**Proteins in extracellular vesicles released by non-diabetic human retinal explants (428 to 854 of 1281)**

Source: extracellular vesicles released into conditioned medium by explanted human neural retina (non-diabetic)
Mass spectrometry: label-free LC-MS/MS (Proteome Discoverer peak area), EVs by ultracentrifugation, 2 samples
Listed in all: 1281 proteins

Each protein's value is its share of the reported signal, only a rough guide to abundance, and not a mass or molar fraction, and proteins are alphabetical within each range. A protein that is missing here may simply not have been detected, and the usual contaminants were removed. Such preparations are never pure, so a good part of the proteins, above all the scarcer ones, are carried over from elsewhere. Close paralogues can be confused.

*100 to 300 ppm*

| gene | description | usual location |
| --- | --- | --- |
| ACTL6A | Actin-like protein 6A | nucleus |
| AIPL1 | Aryl-hydrocarbon-interacting protein-like 1 |  |
| AKR1C2 | Aldo-keto reductase family 1 member C2 | cytoplasm and cytosol |
| ANP32B | Acidic leucine-rich nuclear phosphoprotein 32 family member B | nucleus and cytoplasm |
| AP2S1 | AP-2 complex subunit sigma | cell membrane and membrane |
| APOA1 | Truncated apolipoprotein A-I |  |
| APOB | Apolipoprotein B-100 |  |
| ARL3 | ADP-ribosylation factor-like protein 3 | Golgi and cytoplasm |
| ARMT1 | Damage-control phosphatase ARMT1 |  |
| ARPC2 | Actin-related protein 2/3 complex subunit 2 | cytoplasm and cytoskeleton |
| ATP1B2 | Sodium/potassium-transporting ATPase subunit beta-2 | cell membrane |
| ATP4A | Potassium-transporting ATPase alpha chain 1 | apical cell membrane |
| ATP5F1B | ATP synthase F(1) complex subunit beta, mitochondrial | mitochondrion |
| CALR | Calreticulin | endoplasmic reticulum and cytoplasm |
| CAP2 | Adenylyl cyclase-associated protein |  |
| CAPZB | Capping protein (Actin filament) muscle Z-line, beta |  |
| CBX3 | Chromobox protein homolog 3 | nucleus |
| CD81 | CD81 antigen |  |
| CDC37 | Hsp90 co-chaperone Cdc37 | cytoplasm |
| CLIC1 | Chloride intracellular channel protein 1 | nucleus and cytoplasm |
| CLIC4 | Chloride intracellular channel protein 4 | cytoplasm and cytoskeleton |
| CNDP2 | Cytosolic non-specific dipeptidase | cytoplasm |
| COPA | Coatomer subunit alpha | cytoplasm and Golgi |
| COPB2 | Coatomer subunit beta' | cytoplasm and cytosol |
| COPE | Coatomer subunit epsilon | cytoplasm and Golgi |
| COPG1 | Coatomer subunit gamma-1 | cytoplasm and Golgi |
| COPG2 | Coatomer subunit gamma-2 | cytoplasm and cytosol |
| COPS2 | COP9 signalosome complex subunit 2 | cytoplasm and nucleus |
| COPS3 | COP9 signalosome complex subunit 3 | cytoplasm and nucleus |
| CORO1A | Coronin-1A | cytoplasm and cytoskeleton |
| CRYZ | Quinone oxidoreductase | cytoplasm |
| CSNK2A1 | Casein kinase II subunit alpha |  |
| CUL5 | Cullin-5 | nucleus |
| DCPS | m7GpppX diphosphatase | cytoplasm and nucleus |
| DCTN1 | Dynactin subunit 1 | cytoplasm and cytoskeleton |
| DDAH2 | Putative hydrolase DDAH2 | cytoplasm and mitochondrion |
| DEK | Protein DEK | nucleus |
| DNAJC6 | Putative tyrosine-protein phosphatase auxilin |  |
| DNM1L | Dynamin-1-like protein | cytoplasm and cytosol |
| DYNLL1 | Dynein light chain 1, cytoplasmic | cytoplasm and cytoskeleton |
| DYNLL2 | Dynein light chain 2, cytoplasmic | cytoplasm and cytoskeleton |
| DYNLT3 | Dynein light chain Tctex-type 3 | nucleus and cytoplasm |
| EEF1B2 | Elongation factor 1-beta |  |
| EHD1 | EH domain-containing protein 1 | recycling endosome membrane and early endosome membrane |
| EIF3C | Eukaryotic translation initiation factor 3 subunit C | cytoplasm |
| EIF3D | Eukaryotic translation initiation factor 3 subunit D | cytoplasm |
| EIF3E | Eukaryotic translation initiation factor 3 subunit E | cytoplasm and nucleus |
| EIF3I | Eukaryotic translation initiation factor 3 subunit I | cytoplasm |
| EIF3M | Eukaryotic translation initiation factor 3 subunit M | cytoplasm |
| EPB41 | EPB41 protein |  |
| F13A1 | Coagulation factor XIII A chain | cytoplasm and secreted |
| FBXO22 | F-box only protein 22 | cytoplasm and nucleus |
| FERMT3 | Fermitin family homolog 3 | cell projection and podosome |
| FN3K | Fructosamine-3-kinase |  |
| FN3KRP | Ketosamine-3-kinase |  |
| FUSIP1 | FUS interacting protein (Serine/arginine-rich) 1 |  |
| GANAB | Neutral alpha-glucosidase AB | endoplasmic reticulum and Golgi |
| GBE1 | 1,4-alpha-glucan-branching enzyme |  |
| GGH | Gamma-glutamyl hydrolase | secreted and extracellular space |
| GNL1 | Guanine nucleotide-binding protein-like 1 |  |
| GRK1 | Rhodopsin kinase GRK1 | membrane and cell projection |
| GSK3A | Glycogen synthase kinase-3 alpha |  |
| GSTO1 | Glutathione S-transferase omega-1 | cytoplasm and cytosol |
| HDAC2 | Histone deacetylase 2 | nucleus and cytoplasm |
| HDGFL2 | Hepatoma-derived growth factor-related protein 2 | nucleus and cytoplasm |
| HK2 | Hexokinase-2 | mitochondrion and cytoplasm |
| HMGN1 | Non-histone chromosomal protein HMG-14 | nucleus and cytoplasm |
| HNRNPA0 | Heterogeneous nuclear ribonucleoprotein A0 | nucleus |
| HNRNPUL1 | Heterogeneous nuclear ribonucleoprotein U-like protein 1 |  |
| HP1BP3 | Heterochromatin protein 1-binding protein 3 | nucleus and chromosome |
| HPRT1 | Hypoxanthine-guanine phosphoribosyltransferase | cytoplasm |
| HSD17B12 | Very-long-chain 3-oxoacyl-CoA reductase | endoplasmic reticulum |
| HSPA12A | Heat shock 70 kDa protein 12A | cytoplasm and nucleus |
| IARS1 | Isoleucine--tRNA ligase, cytoplasmic | cytoplasm and cytosol |
| IGHG1 | Ig gamma-1 chain C region |  |
| IGHG3 | Immunoglobulin heavy constant gamma 3 | secreted and cell membrane |
| IPO7 | Importin-7 | cytoplasm and nucleus |
| KPNB1 | Importin subunit beta-1 | cytoplasm and nucleus |
| LARS1 | Leucine--tRNA ligase, cytoplasmic | cytoplasm |
| MAGOH | Protein mago nashi homolog | nucleus and cytoplasm |
| MAPRE1 | Microtubule-associated protein RP/EB family member 1 | cytoplasm and cytoskeleton |
| MDH1 | Malate dehydrogenase, cytoplasmic | cytoplasm and cytosol |
| MECP2 | Methyl-CpG-binding protein 2 | nucleus |
| MSI1 | RNA-binding protein Musashi homolog 1 | cytoplasm and nucleus |
| MSI2 | RNA-binding protein Musashi homolog 2 |  |
| MT1E | Metallothionein-1E |  |
| MT2A | Metallothionein-2 |  |
| MYG1 | MYG1 exonuclease | nucleus and nucleoplasm |
| NAE1 | NEDD8-activating enzyme E1 regulatory subunit | cell membrane |
| NAPA | Alpha-soluble NSF attachment protein | cell membrane |
| NAXD | ATP-dependent (S)-NAD(P)H-hydrate dehydratase | mitochondrion |
| NT5C | 5'(3')-deoxyribonucleotidase, cytosolic type | cytoplasm |
| OLA1 | Obg-like ATPase 1 | cytoplasm and nucleus |
| OTUB1 | Ubiquitin thioesterase OTUB1 |  |
| PCBP1 | Poly(rC)-binding protein 1 | nucleus and cytoplasm |
| PCBP3 | Poly(rC)-binding protein 3 |  |
| PCBP4 | Poly(rC)-binding protein 4 |  |
| PDE6C | Cone cGMP-specific 3',5'-cyclic phosphodiesterase subunit alpha' | cell membrane |
| PDXK | Pyridoxal kinase | cytoplasm and cytosol |
| PLRG1 | Pleiotropic regulator 1 | nucleus |
| PPIB | Peptidyl-prolyl cis-trans isomerase B | virion and endoplasmic reticulum |
| PRDX4 | Peroxiredoxin-4 | cytoplasm and endoplasmic reticulum |
| PRMT5 | Protein arginine N-methyltransferase 5 | cytoplasm and nucleus |
| PROM1 | Prominin-1 | apical cell membrane and cell projection |
| PRPS1 | Ribose-phosphate pyrophosphokinase 1 |  |
| PRPSAP2 | Phosphoribosyl pyrophosphate synthase-associated protein 2 |  |
| PSMA2 | Proteasome subunit alpha type-2 | cytoplasm and nucleus |
| PSMA6 | Proteasome subunit alpha type-6 | cytoplasm and nucleus |
| PSMC1 | 26S proteasome regulatory subunit 4 | cytoplasm and nucleus |
| PSMC3 | 26S protease regulatory subunit 6A |  |
| PSMC5 | 26S proteasome regulatory subunit 8 | cytoplasm and nucleus |
| PSMC6 | 26S proteasome regulatory subunit 10B | cytoplasm and nucleus |
| PSMD11 | 26S proteasome non-ATPase regulatory subunit 11 | nucleus and cytoplasm |
| PSMD12 | 26S proteasome non-ATPase regulatory subunit 12 |  |
| PSMD13 | 26S proteasome non-ATPase regulatory subunit 13 |  |
| PSMD7 | 26S proteasome non-ATPase regulatory subunit 7 |  |
| QARS1 | Glutamine--tRNA ligase | cytoplasm and cytosol |
| RAB11B | Ras-related protein Rab-11B | recycling endosome membrane and cytoplasmic vesicle |
| RAB7A | Ras-related protein Rab-7a | cytoplasmic vesicle and phagosome membrane |
| RAC1 | Ras-related C3 botulinum toxin substrate 1 | cell membrane and melanosome |
| RALY | RNA binding protein, autoantigenic (HnRNP-associated with lethal yellow homolog (Mouse)) |  |
| RAP1A | Ras-related protein Rap-1A | cell membrane and cytoplasm |
| RAP1B | Ras-related protein Rap-1b | cell membrane and cytoplasm |
| RARS1 | Arginine--tRNA ligase, cytoplasmic | cytoplasm and cytosol |
| RGN | Regucalcin | cytoplasm |
| RHOA | Transforming protein RhoA | cell membrane and cytoplasm |
| RHOC | Ras homolog gene family, member C |  |
| RNPEP | Aminopeptidase B |  |
| RPA1 | Replication protein A 70 kDa DNA-binding subunit | nucleus and pml body |
| RPA2 | Replication protein A 32 kDa subunit | nucleus and pml body |
| RPL10 | 60S ribosomal protein L10 |  |
| RPL13A | 60S ribosomal protein L13a |  |
| RPL18A | 60S ribosomal protein L18a |  |
| RPL19 | Ribosomal protein L19 |  |
| RPL22 | Large ribosomal subunit protein eL22 | cytoplasm |
| RPL24 | 60S ribosomal protein L24 |  |
| RPL28 | Large ribosomal subunit protein eL28 | cytoplasm |
| RPL30 | Large ribosomal subunit protein eL30 | cytoplasm |
| RPL34 | Large ribosomal subunit protein eL34 | cytoplasm and cytosol |
| RPL4 | Large ribosomal subunit protein uL4 | cytoplasm |
| RPL9 | 60S ribosomal protein L9 |  |
| RPS14 | Small ribosomal subunit protein uS11 | cytoplasm and nucleus |
| RPS15A | Small ribosomal subunit protein uS8 | cytoplasm and nucleus |
| RPS23 | Small ribosomal subunit protein uS12 | cytoplasm and cytosol |
| RPS24 | 40S ribosomal protein S24 |  |
| RPS26 | Small ribosomal subunit protein eS26 | cytoplasm and cytosol |
| RPS7 | Small ribosomal subunit protein eS7 | cytoplasm and cytoskeleton |
| RS1 | Retinoschisin | secreted and cell membrane |
| RTN3 | Reticulon-3 | endoplasmic reticulum and Golgi |
| RTN4 | Reticulon-4 | endoplasmic reticulum and cell membrane |
| SEPTIN4 | Septin-4 | cytoplasm and cell projection |
| SLC1A3 | Amino acid transporter |  |
| SMU1 | WD40 repeat-containing protein SMU1 | cytoplasm and nucleus |
| SNRNP40 | U5 small nuclear ribonucleoprotein 40 kDa protein | nucleus |
| SNRNP70 | U1 small nuclear ribonucleoprotein 70 kDa | nucleus and nucleoplasm |
| SNRPB2 | U2 small nuclear ribonucleoprotein B'' | nucleus |
| SNRPN | Small nuclear ribonucleoprotein-associated protein N |  |
| SRSF9 | Serine/arginine-rich splicing factor 9 | nucleus |
| ST13 | Hsc70-interacting protein | cytoplasm |
| STX3 | Syntaxin-3 |  |
| SYP | Synaptophysin | cytoplasmic vesicle and secretory vesicle |
| TARDBP | TAR DNA-binding protein 43 | nucleus and cytoplasm |
| TCEB1 | Transcription elongation factor B polypeptide 1 |  |
| THBS1 | Thrombospondin-1 | secreted and cell surface |
| TIMP1 | Metalloproteinase inhibitor 1 |  |
| TKFC | Triokinase/FMN cyclase |  |
| TMSB4X | Thymosin beta-4 | cytoplasm and cytoskeleton |
| TOP2B | DNA topoisomerase 2-beta | nucleus and nucleolus |
| TPP2 | Tripeptidyl-peptidase 2 | cytoplasm and nucleus |
| TRIM28 | Transcription intermediary factor 1-beta | nucleus |
| U2AF2 | Splicing factor U2AF 65 kDa subunit | nucleus |
| UBA3 | NEDD8-activating enzyme E1 catalytic subunit |  |
| USO1 | General vesicular transport factor p115 | cytoplasm and cytosol |
| VARS1 | Valine--tRNA ligase |  |
| VCP | Transitional endoplasmic reticulum ATPase | cytoplasm and cytosol |
| VIM | Vimentin | cytoplasm and cytoskeleton |
| VPS25 | Vacuolar protein-sorting-associated protein 25 | cytoplasm and endosome membrane |
| VPS29 | Vacuolar protein sorting-associated protein 29 | cytoplasm and membrane |
| VPS35 | Vacuolar protein sorting-associated protein 35 | cytoplasm and membrane |
| WDR61 | WD repeat-containing protein 61 |  |

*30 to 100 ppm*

| gene name | protein name | usual location |
| --- | --- | --- |
| ACP1 | Low molecular weight phosphotyrosine protein phosphatase | cytoplasm |
| ADD1 | Alpha-adducin |  |
| ADK | Adenosine kinase | nucleus and cytoplasm |
| AIMP1 | Aminoacyl tRNA synthase complex-interacting multifunctional protein 1 | nucleus and cytoplasm |
| AIMP2 | Aminoacyl tRNA synthase complex-interacting multifunctional protein 2 | cytoplasm and cytosol |
| AK1 | Adenylate kinase isoenzyme 1 | cytoplasm |
| AKR1B10 | Aldo-keto reductase family 1 member B10 | lysosome and secreted |
| ALDH16A1 | Aldehyde dehydrogenase family 16 member A1 |  |
| ALDH7A1 | Alpha-aminoadipic semialdehyde dehydrogenase | cytoplasm and cytosol |
| AMBP | Protein AMBP | secreted and endoplasmic reticulum |
| ANXA6 | Annexin A6 | cytoplasm and melanosome |
| AP3B2 | AP-3 complex subunit beta-2 | cytoplasmic vesicle and clathrin-coated vesicle membrane |
| AP3D1 | AP-3 complex subunit delta-1 | cytoplasm and Golgi |
| ARPC1A | Actin-related protein 2/3 complex subunit 1A | cytoplasm and cytoskeleton |
| ARPC1B | Actin-related protein 2/3 complex subunit 1B | cytoplasm and cytoskeleton |
| ARPC3 | Actin-related protein 2/3 complex subunit 3 | cytoplasm and cytoskeleton |
| ARPC4 | Actin-related protein 2/3 complex subunit 4 | cytoplasm and cytoskeleton |
| ASNA1 |  |  |
| ASS1 | Argininosuccinate synthase | cytoplasm and cytosol |
| ATIC | Bifunctional purine biosynthesis protein ATIC | cytoplasm and cytosol |
| ATP1B1 | Sodium/potassium-transporting ATPase subunit beta-1 | cell membrane and apical cell membrane |
| ATP6AP1 | V-type proton ATPase subunit S1 | endoplasmic reticulum and cytoplasmic vesicle |
| ATP6V0A1 | V-type proton ATPase 116 kDa subunit a 1 | cytoplasmic vesicle and clathrin-coated vesicle membrane |
| ATP6V0D1 | V-type proton ATPase subunit d 1 | membrane and lysosome |
| ATP6V1G1 | V-type proton ATPase subunit G 1 | apical cell membrane |
| ATP6V1G2 | V-type proton ATPase subunit G 2 | melanosome and cytoplasmic vesicle |
| BASP1 | Brain acid soluble protein 1 | cell membrane and cell projection |
| BCAT1 | Branched-chain-amino-acid aminotransferase, cytosolic | cytoplasm |
| BCLAF1 | Bcl-2-associated transcription factor 1 |  |
| BDH2 | Dehydrogenase/reductase SDR family member 6 | cytoplasm |
| BROX | BRO1 domain-containing protein BROX | nucleus |
| BSG | Basigin | melanosome and cell membrane |
| BZW2 | Basic leucine zipper and W2 domain-containing protein 2 |  |
| C4A | Complement C4 beta chain |  |
| CAMK2A | Calcium/calmodulin-dependent protein kinase type II subunit alpha | synapse and postsynaptic density |
| CAMK2B | Calcium/calmodulin-dependent protein kinase type II subunit beta | cytoplasm and cytoskeleton |
| CAMK2D | Calcium/calmodulin-dependent protein kinase type II subunit delta |  |
| CAMK2G | Calcium/calmodulin-dependent protein kinase (CaM kinase) II gamma |  |
| CANX | Calnexin | endoplasmic reticulum and mitochondrion |
| CCAR2 | Cell cycle and apoptosis regulator protein 2 | nucleus and cytoplasm |
| CDC42 | Cell division control protein 42 homolog | cell membrane and cytoplasm |
| CHI3L1 | Chitinase-3-like protein 1 | secreted and extracellular space |
| CLASP2 | CLIP-associating protein 2 |  |
| CLTA | Clathrin light chain A | cytoplasmic vesicle membrane and membrane |
| COPB1 | Coatomer subunit beta | cytoplasm and Golgi |
| COPS5 | COP9 signalosome complex subunit 5 | cytoplasm and cytosol |
| COPS6 | COP9 signalosome complex subunit 6 |  |
| COPS7A | COP9 signalosome complex subunit 7a | cytoplasm and nucleus |
| COPS8 | COP9 signalosome complex subunit 8 |  |
| CORO2B | Coronin-2B | cytoplasm and cytoskeleton |
| COTL1 | Coactosin-like protein | cytoplasm and cytoskeleton |
| COX7A2 | Cytochrome c oxidase subunit 7A2, mitochondrial | mitochondrion |
| CP | Ceruloplasmin | secreted |
| CS | Citrate synthase |  |
| CSE1L | Exportin-2 | cytoplasm and nucleus |
| CTBP1 | C-terminal-binding protein 1 | cytoplasm and nucleus |
| CTBP2 | C-terminal-binding protein 2 | nucleus and synapse |
| CUL4A | Cullin-4A |  |
| CUL4B | Cullin 4B, isoform CRA_e |  |
| CUTC | Copper homeostasis protein cutC homolog | cytoplasm and nucleus |
| CYFIP2 | Cytoplasmic FMR1-interacting protein 2 |  |
| DCAF1 | DDB1- and CUL4-associated factor 1 | cytoplasm and nucleus |
| DCTN4 | Dynactin subunit 4 | cytoplasm and cytoskeleton |
| DDX3X | ATP-dependent RNA helicase DDX3X |  |
| DDX3Y | ATP-dependent RNA helicase DDX3Y | cytoplasm and nucleus |
| DERA | Deoxyribose-phosphate aldolase | cytoplasm and cytoplasmic granule |
| DIAPH1 | Protein diaphanous homolog 1 |  |
| DKC1 | H/ACA ribonucleoprotein complex subunit DKC1 | nucleus and nucleolus |
| DNAJB1 | DnaJ homolog subfamily B member 1 | cytoplasm and nucleus |
| DYNC1LI1 | Cytoplasmic dynein 1 light intermediate chain 1 | cytoplasm and chromosome |
| EHD3 | EH domain-containing protein 3 | recycling endosome membrane and cell membrane |
| EHD4 | EH domain-containing protein 4 |  |
| EIF2S1 | Eukaryotic translation initiation factor 2 subunit 1 | cytoplasm and stress granule |
| EIF3B | Eukaryotic translation initiation factor 3 subunit B | cytoplasm and stress granule |
| EIF3F | Eukaryotic translation initiation factor 3 subunit F | cytoplasm |
| EIF3H | Eukaryotic translation initiation factor 3 subunit H |  |
| EIF3K | Eukaryotic translation initiation factor 3 subunit K | nucleus and cytoplasm |
| EIF4E | Eukaryotic translation initiation factor 4E | cytoplasm and p-body |
| Em:AP000351.3 | Em:AP000351.3 protein |  |
| EML1 | Echinoderm microtubule-associated protein-like 1 |  |
| ENGASE | Cytosolic endo-beta-N-acetylglucosaminidase | cytoplasm and cytosol |
| ENOPH1 | Enolase-phosphatase E1 | cytoplasm and nucleus |
| EZR | Ezrin |  |
| FAM98A | Protein FAM98A |  |
| FBXO2 | F-box only protein 2 | cytoplasm and microsome membrane |
| FHL1 | Four and a half LIM domains 1 |  |
| FLNA | Filamin-A | cytoplasm and cell cortex |
| G3BP2 | Ras GTPase-activating protein-binding protein 2 | cytoplasm and stress granule |
| GALK1 | Galactokinase |  |
| GFAP | Glial fibrillary acidic protein | cytoplasm |
| GGPS1 | Geranylgeranyl pyrophosphate synthase |  |
| GNAZ | Guanine nucleotide-binding protein G(z) subunit alpha | membrane |
| GNGT1 | Guanine nucleotide-binding protein G(T) subunit gamma-T1 | cell membrane |
| GPM6B | Neuronal membrane glycoprotein M6-b | cell membrane |
| GPS1 | COP9 signalosome complex subunit 1 |  |
| GPX1 | Glutathione peroxidase |  |
| GPX4 | Glutathione peroxidase |  |
| GRHPR | Glyoxylate reductase/hydroxypyruvate reductase |  |
| GSTT1 | Glutathione S-transferase theta-1 | cytoplasm |
| GYS1 | Glycogen [starch] synthase, muscle |  |
| H1-0 | Histone H1.0 | nucleus and chromosome |
| HCFC1 | Host cell factor 1 | cytoplasm and nucleus |
| HDAC1 | Histone deacetylase 1 | nucleus |
| HMGA1 | High mobility group protein HMG-I/HMG-Y | nucleus and chromosome |
| HNRNPH3 | Heterogeneous nuclear ribonucleoprotein H3 | nucleus |
| HNRPLL | Heterogeneous nuclear ribonucleoprotein L-like |  |
| HRG | Histidine-rich glycoprotein | secreted |
| HTATSF1 | 17S U2 SnRNP complex component HTATSF1 | nucleus and chromosome |
| IGHA1 | Immunoglobulin heavy constant alpha 1 | secreted and cell membrane |
| IGHG4 | Immunoglobulin heavy constant gamma 4 | secreted and cell membrane |
| IGKC | Immunoglobulin kappa constant | secreted and cell membrane |
| IGLC2 | Immunoglobulin lambda constant 2 | secreted and cell membrane |
| IMPDH1 | Inosine-5'-monophosphate dehydrogenase 1 | cytoplasm and nucleus |
| IPO5 | Importin-5 | cytoplasm and nucleus |
| KIF5B | Kinesin-1 heavy chain | cytoplasm and cytoskeleton |
| KIF5C | Kinesin-like protein |  |
| LANCL2 | LanC-like protein 2 | nucleus and cytoplasm |
| LAP3 | Cytosol aminopeptidase | cytoplasm |
| LGALS3BP | Galectin-3-binding protein | secreted and extracellular space |
| LIMS1 | LIM and senescent cell antigen-like-containing domain protein 1 | cell junction and focal adhesion |
| LRRC47 | Leucine-rich repeat-containing protein 47 |  |
| LRRC57 | Leucine-rich repeat-containing protein 57 | membrane |
| LSM6 | U6 snRNA-associated Sm-like protein LSm6 | cytoplasm and nucleus |
| LYPLA2 | Acyl-protein thioesterase 2 | cytoplasm |
| MAP2 | Microtubule-associated protein 2 | cytoplasm and cytoskeleton |
| MAP2K1 | Dual specificity mitogen-activated protein kinase kinase 1 | cytoplasm and cytoskeleton |
| MAP4 | Microtubule-associated protein 4 | cytoplasm and cytoskeleton |
| MARS1 | Methionine--tRNA ligase, cytoplasmic | cytoplasm and cytosol |
| MAT2A | S-adenosylmethionine synthase isoform type-2 |  |
| MDH2 | Malate dehydrogenase, mitochondrial | mitochondrion |
| MPP2 | MAGUK p55 subfamily member 2 |  |
| MSN | Moesin | cell membrane and cytoplasm |
| MTAP | S-methyl-5'-thioadenosine phosphorylase | cytoplasm and nucleus |
| MTPN | Myotrophin | cytoplasm and nucleus |
| MYH10 | Myosin-10 | cell projection and lamellipodium |
| MYH11 | Myosin-11 | melanosome |
| MYH14 | Myosin-14 |  |
| MYH9 | Myosin-9 | cytoplasm and cytoskeleton |
| NAGK | N-acetyl-D-glucosamine kinase |  |
| NCBP1 | Nuclear cap-binding protein subunit 1 | nucleus and cytoplasm |
| NEFL | Neurofilament light polypeptide | cell projection and axon |
| NIT1 | Deaminated glutathione amidase | mitochondrion and cytoplasm |
| NMT1 | Glycylpeptide N-tetradecanoyltransferase 1 | cytoplasm and cytosol |
| OGA | Protein O-GlcNAcase | nucleus and cytoplasm |
| OPN1LW | Long-wave-sensitive opsin 1 | membrane |
| PA2G4 | Proliferation-associated protein 2G4 | cytoplasm and nucleus |
| PABPC1 | Polyadenylate-binding protein |  |
| PABPC4 | Poly(A) binding protein, cytoplasmic 4 (Inducible form) |  |
| PARK7 | Parkinson disease protein 7 | cell membrane and cytoplasm |
| PCMT1 | Protein-L-isoaspartate(D-aspartate) O-methyltransferase | cytoplasm and cytosol |
| PCNA | Proliferating cell nuclear antigen | nucleus |
| PDE12 | 2',5'-phosphodiesterase 12 | mitochondrion |
| PDIA3 | Protein disulfide-isomerase A3 | endoplasmic reticulum and melanosome |
| PFKFB2 | 6-phosphofructo-2-kinase/fructose-2,6-bisphosphatase 2 |  |
| PGRMC1 | Membrane-associated progesterone receptor component 1 | microsome membrane and smooth endoplasmic reticulum membrane |
| PGRMC2 | Membrane-associated progesterone receptor component 2 | membrane and nucleus |
| PHPT1 | 14 kDa phosphohistidine phosphatase | cytoplasm |
| POLR2A | DNA-directed RNA polymerase |  |
| POLR2B | DNA-directed RNA polymerase |  |
| POLR2C | DNA-directed RNA polymerase II subunit RPB3 | nucleus |
| PPP1R7 | Protein phosphatase 1 regulatory subunit 7 |  |
| PPP2R2A | Serine/threonine-protein phosphatase 2A 55 kDa regulatory subunit B alpha isoform |  |
| PRKAR1A | cAMP-dependent protein kinase type I-alpha regulatory subunit | cell membrane |
| PRKRA | Interferon-inducible double-stranded RNA-dependent protein kinase activator A | cytoplasm and perinuclear region |
| PRPF4 | U4/U6 small nuclear ribonucleoprotein Prp4 | nucleus |
| PRPF40A | Pre-mRNA-processing factor 40 homolog A | nucleus |
| PRPSAP1 | Phosphoribosyl pyrophosphate synthase-associated protein 1 |  |
| PSIP1 | PC4 and SFRS1-interacting protein | nucleus |
| PSMA1 | Proteasome subunit alpha type-1 | cytoplasm and nucleus |
| PSMA3 | Proteasome subunit alpha type-3 | cytoplasm and nucleus |
| PSMA5 | Proteasome subunit alpha type-5 | cytoplasm and nucleus |
| PSMA7 | Proteasome subunit alpha type-7 | cytoplasm and nucleus |
| PSMB3 | Proteasome subunit beta type-3 |  |
| PSMB5 | Proteasome subunit beta type-5 | cytoplasm and nucleus |
| PSMB7 | Proteasome subunit beta type-7 | cytoplasm and nucleus |
| PSMC2 | 26S proteasome regulatory subunit 7 | cytoplasm |
| PSMC4 | 26S proteasome regulatory subunit 6B | cytoplasm and nucleus |
| PSMD1 | 26S proteasome non-ATPase regulatory subunit 1 |  |
| PSMD2 | 26S proteasome non-ATPase regulatory subunit 2 |  |
| PSMD3 | 26S proteasome non-ATPase regulatory subunit 3 |  |
| PSMD5 | 26S proteasome non-ATPase regulatory subunit 5 |  |
| PSMD6 | 26S proteasome non-ATPase regulatory subunit 6 |  |
| PSMD8 | 26S proteasome non-ATPase regulatory subunit 8 |  |
| PTMA | Thymosin alpha-1 |  |
| PTMS | Parathymosin |  |
| RAB5C | Ras-related protein Rab-5C | cell membrane and early endosome membrane |
| RABL3 | Rab-like protein 3 |  |
| RANBP6 | Ran-binding protein 6 | cytoplasm and nucleus |
| RBM39 | RNA-binding protein 39 | nucleus |
| RDX | Radixin | cell membrane and cytoplasm |
| RHO | Rhodopsin | membrane and cell projection |
| RHOG | Rho-related GTP-binding protein RhoG | cell membrane |
| RNMT | mRNA cap guanine-N(7) methyltransferase | nucleus |
| RNPS1 | RNA-binding protein with serine-rich domain 1 |  |
| RPA3 | Replication protein A 14 kDa subunit | nucleus |
| RPL11 | Large ribosomal subunit protein uL5 | nucleus and nucleolus |
| RPL13 | Large ribosomal subunit protein eL13 | cytoplasm |
| RPL17 | 60S ribosomal protein L17 |  |
| RPL23 | Large ribosomal subunit protein uL14 | cytoplasm |
| RPL27 | Large ribosomal subunit protein eL27 | cytoplasm and cytosol |
| RPL31 | 60S ribosomal protein L31 |  |
| RPL32 | 60S ribosomal protein L32 |  |
| RPL6 | Large ribosomal subunit protein eL6 | cytoplasm and cytosol |
| RPS25 | Small ribosomal subunit protein eS25 | cytoplasm |
| RPS27 | Small ribosomal subunit protein eS27 | cytoplasm and nucleus |
| RRM2B | Ribonucleoside-diphosphate reductase subunit M2 B | cytoplasm and nucleus |
| RUVBL1 | RuvB-like 1 | nucleus and nucleoplasm |
| SART3 | Spliceosome associated factor 3, U4/U6 recycling protein | nucleus and nucleoplasm |
| SCFD1 | Sec1 family domain-containing protein 1 | cytoplasm and endoplasmic reticulum |
| SDCBP | Syntenin-1 | cell junction and focal adhesion |
| SEC13 | Protein SEC13 homolog | cytoplasmic vesicle and copii-coated vesicle membrane |
| SEC24C | Protein transport protein Sec24C |  |
| SERPINE1 | Plasminogen activator inhibitor 1 | secreted |
| SF3A3 | Splicing factor 3A subunit 3 | nucleus |
| SF3B6 | Splicing factor 3B subunit 6 | nucleus |
| SGTA | Small glutamine-rich tetratricopeptide repeat-containing protein alpha | cytoplasm and nucleus |
| SMS | Spermine synthase |  |
| SNRPA1 | U2 small nuclear ribonucleoprotein A' | nucleus |
| SNRPGP15 | Putative small nuclear ribonucleoprotein G-like protein 15 | nucleus |
| SPP1 | Osteopontin | secreted |
| SPTAN1 | Spectrin alpha chain, non-erythrocytic 1 |  |
| SRP9 | Signal recognition particle 9 kDa protein | cytoplasm |
| SRRT | Serrate RNA effector molecule homolog | nucleus and nucleoplasm |
| SSRP1 | FACT complex subunit SSRP1 | nucleus and nucleolus |
| STRAP | Serine-threonine kinase receptor-associated protein | cytoplasm and nucleus |
| STRN3 | Striatin-3 | cytoplasm and membrane |
| SUPT16H | FACT complex subunit SPT16 | nucleus and chromosome |
| TARS1 | Threonine--tRNA ligase 1, cytoplasmic | cytoplasm |
| TBC1D24 | TBC1 domain family member 24 | cell membrane and cytoplasm |
| TBCB | Tubulin-folding cofactor B | cytoplasm and cytoskeleton |
| THYN1 | Thymocyte nuclear protein 1 | nucleus |
| TOMM70 | Mitochondrial import receptor subunit TOM70 | mitochondrion |
| TRA2A | Transformer-2 protein homolog alpha | nucleus |
| TRA2B | Transformer-2 protein homolog beta | nucleus |
| TSG101 | Tumor susceptibility gene 101 protein |  |
| U2SURP | U2 snRNP-associated SURP motif-containing protein | nucleus |
| UBA2 | SUMO-activating enzyme subunit 2 | cytoplasm and nucleus |
| UCHL1 | Ubiquitin carboxyl-terminal hydrolase isozyme L1 | cytoplasm and endoplasmic reticulum |
| USP5 | Ubiquitin carboxyl-terminal hydrolase 5 | cytoplasm and stress granule |
| VPS11 | Uncharacterized protein |  |
| WARS1 | Tryptophan--tRNA ligase, cytoplasmic | cytoplasm |
| WDFY1 | WD repeat and FYVE domain-containing protein 1 | early endosome |
| WDR12 | Ribosome biogenesis protein WDR12 | nucleus and nucleolus |
| WDR5 | WD repeat-containing protein 5 | nucleus |
| WDR77 | Methylosome protein WDR77 | nucleus and cytoplasm |
| WDR82 | WD repeat-containing protein 82 | nucleus and chromosome |
| XPNPEP1 | X-prolyl aminopeptidase (Aminopeptidase P) 1, soluble |  |